XP_017284813.1 – hemoglobin subunit beta-B-like in Kryptolebias marmoratus

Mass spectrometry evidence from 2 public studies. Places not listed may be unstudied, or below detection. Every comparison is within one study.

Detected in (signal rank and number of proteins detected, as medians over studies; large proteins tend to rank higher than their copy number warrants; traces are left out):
* liver | #24 of 800 (1 study)
* forebrain | #130 of 1200 (1 study)
* gonad | #76 of 370 (1 study)